Mapk8ip3 (C-Jun-amino-terminal kinase-interacting protein 3) in Rattus norvegicus [E9PSK7]

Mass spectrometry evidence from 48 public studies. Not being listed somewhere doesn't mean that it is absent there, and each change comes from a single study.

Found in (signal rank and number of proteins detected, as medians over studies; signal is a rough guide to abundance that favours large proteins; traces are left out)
  lateral septum: no. 650 of 3800 (1 study)
  oligodendrocyte precursor cells: no. 650 of 3400 (1 study)
  cultured neuronal cells: no. 1200 of 6300 (1 study)
  neurointermediate lobe of pituitary: no. 1500 of 7400 (2 studies, 1300 to 1600)
  frontal cortex: no. 1400 of 5800 (2 studies, 1000 to 1800)
  medial amygdala: no. 1300 of 4500 (1 study)
  PC12 cells: no. 900 of 1900 (1 study)
  cerebellar white matter: no. 1500 of 4900 (1 study)
  hippocampus: no. 1500 of 4400 (9 studies, middle half 1200 to 1500)
  lung: no. 1800 of 6400 (2 studies)
  spinal cord: no. 1700 of 5500 (4 studies, 960 to 2000)
  trigeminal ganglion: no. 1600 of 4800 (1 study)
  cortical neurons: no. 1400 of 3300 (2 studies, 1300 to 1600)
  INS-1 832/13 cells: no. 1400 of 3200 (1 study)
  cerebral cortex: no. 1600 of 3900 (1 study)
  heart ventricle: no. 1200 of 2100 (1 study)
  neocortex: no. 1500 of 3300 (1 study)
  brain: no. 1600 of 3300 (5 studies, 1000 to 2500)
  cerebellum molecular layer: no. 2000 of 5100 (1 study)
  medial prefrontal cortex: no. 1900 of 4500 (1 study)
  nucleus accumbens: no. 2200 of 5900 (2 studies, 1900 to 2400)
  INS-1 cells: no. 2200 of 5000 (1 study)
  kidney: no. 1700 of 2800 (2 studies, 1500 to 1800)
  cardiomyocytes: no. 2300 of 4000 (1 study)
  heart: no. 2800 of 5500 (4 studies, 2500 to 3400)
  left ventricle: no. 3300 of 5400 (1 study)
  INS-1E cells: no. 5000 of 10000 (1 study)

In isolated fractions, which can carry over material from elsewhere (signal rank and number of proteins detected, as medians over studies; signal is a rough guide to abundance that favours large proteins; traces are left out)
  cultured neurons, membranes: no. 320 of 2300 (1 study)
  frontal cortex, synaptosomes: no. 960 of 6700 (1 study)
  liver, microsomes: no. 1100 of 5400 (1 study)
  hippocampus, synaptoneurosomes: no. 930 of 3800 (1 study)
  INS-1E cells, nucleus: no. 2700 of 9300 (1 study)

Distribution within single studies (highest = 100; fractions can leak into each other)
  fractions of INS-1E cells: nucleus 100, cytoplasm 54, whole 32, membranes 22

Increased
  membrane-enriched fraction of rat L6 myoblast cell line differentiated into myotubes; 1 day of differentiation vs undifferentiated myoblasts: 1.3× (n=3)
  membrane-enriched fraction of rat L6 myoblast cell line differentiated into myotubes; 3 days of differentiation vs undifferentiated myoblasts: 1.5× (n=3)
  membrane-enriched fraction of rat L6 myoblast cell line differentiated into myotubes; 7-day myotubes vs undifferentiated myoblasts: 1.8× (n=3)

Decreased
  rat PC12 cells (total cell lysate); ATG5 knockout vs wild type: 1.8× (n=3)

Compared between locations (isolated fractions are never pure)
  Rattus norvegicus INS-1E cells; membrane fraction vs total lysate: 1.9× lower (n=3)
  Rattus norvegicus INS-1E cells; nucleus vs total lysate: 2.7× higher (n=3)
  heart tissue of rats; left atrium vs left ventricle: 2.7× lower (n=3)
  Rattus norvegicus; liver vs brain: 3.1× lower (n=8, technical repeats)